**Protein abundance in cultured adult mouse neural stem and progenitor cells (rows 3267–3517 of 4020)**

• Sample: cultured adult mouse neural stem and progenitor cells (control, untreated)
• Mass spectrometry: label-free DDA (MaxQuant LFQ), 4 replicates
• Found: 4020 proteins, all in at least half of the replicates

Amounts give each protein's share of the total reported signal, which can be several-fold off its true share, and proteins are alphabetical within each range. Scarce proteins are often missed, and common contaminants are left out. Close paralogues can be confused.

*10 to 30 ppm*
• Abraxas2
• Acox3
• Acss2
• Adprs
• Amot
• Arhgap17
• Arih1
• Babam1
• Bag3
• Cbl
• Cd2bp2
• Cetn2
• Chaf1b
• Chp1
• Cip2a
• Clcn6
• Commd8
• Commd9
• Ctnna2
• Ctps2
• Dimt1
• Dph5
• Edc3
• Elp6
• Ergic2
• Exoc1
• Exoc5
• Faf1
• Fam20b
• Fam234a
• Fam91a1
• Fkbp15
• Fuca1
• Gfer
• Gng10
• Gpaa1
• Grid2
• Hax1
• Heatr3
• Hmbox1
• Hmg20a
• Homer3
• Hpf1
• Hs2st1
• Iah1
• Iglon5
• Incenp
• Isg20l2
• Kif20a
• Kif3a
• L2hgdh
• Lrrc57
• Lrrfip2
• Mapk7
• Mest
• Mms19
• Mphosph8
• Mrpl10
• Mrpl19
• Mrpl55
• Ncdn
• Nfic
• Nmd3
• Nme4
• Nol10
• Nop53
• Npas3
• Nt5dc3
• Ntm
• Nubp2
• Osbpl9
• Pbk
• Pclaf
• Pde2a
• Pde6d
• Peg10
• Phkb
• Pik3r4
• Ppp1r12c
• Prmt3
• Prxl2a
• Ptdss1
• Pygm
• Rbm15b
• Recql
• Renbp
• Rmnd5a
• Sall3
• Sbf1
• Sbf2
• Scaf4
• Serhl
• Sgpp1
• Sumf1
• Sun1
• Tmem209
• Tmem30a
• Tmem63b
• Tnpo2
• Top3b
• Tpbg
• Trim56
• Utp3
• Wdr48
• Xpot
• Znf687
• Zscan21

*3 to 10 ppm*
• Aatf
• Acsf3
• Ago1
• Agpat4
• Aif1l
• Aldh16a1
• Amotl1
• Anapc2
• Arfgef2
• Armc8
• Atp5mk
• Cactin
• Casp7
• Cdk13
• Cdk9
• Cds2
• Cfap20
• Chmp6
• Cln5
• Commd3
• Crebbp
• Cxxc1
• Dcp1a
• Dctn6
• Ddx47
• Derpc
• Dnajb4
• Dpm3
• Dynlt3
• Dyrk1a
• Ecsit
• Eif2b1
• Endog
• Ep400
• Exoc2
• Faah
• Fnbp1
• Fnbp1l
• Gab1
• Galk2
• Glipr2
• Gmds
• Gorasp1
• Gpx8
• Hacd2
• Hdac3
• Hdac6
• Impdh1
• Ints11
• Kdm2b
• Kif13a
• Lactb2
• Lclat1
• Ldlr
• Lrch2
• Lzic
• Mcm3ap
• Mettl16
• Mettl26
• Mrpl17
• Mrpl33
• Mrps6
• Mttp
• Naa16
• Naa35
• Nagk
• Nanp
• Nceh1
• Nedd1
• Nkrf
• Nme3
• Nmt2
• Noa1
• Nol3
• Nol7
• Nrxn2
• Nsd1
• Nucb2
• Orai1
• Oxsr1
• Pacs1
• Pcbp3
• Pcif1
• Pdk3
• Pex3
• Pgpep1
• Pip4k2a
• Plin2
• Pmf1
• Pou3f1
• Ppie
• Prkci
• Prune1
• Psmf1
• Rab3a
• Rbfox2/Rbfox1
• Rcl1
• Rfk
• Rock1
• Rp2
• Rps6ka5
• Scfd2
• Septin3
• Setd2
• Sfr1
• Shroom2
• Slc39a10
• Smad2/Smad3
• Snapin
• Sppl2a
• Sqle
• Sra1
• Stam2
• Stambpl1
• Stk38
• Suz12
• Syn2
• Syne1
• Taf9
• Tanc1
• Tapt1
• Tbc1d9b
• Tdp1
• Tfb1m
• Thumpd3
• Tle3
• Tmed1
• Traf4
• Trappc11
• Trio
• Tyms
• Unk
• Usf2
• Usp15
• Vps13c
• Vps52
• Wars2
• Washc1
• Wdr45b
• Wwox
• Yipf6
• Ypel5
• Zc3h13
• Znf706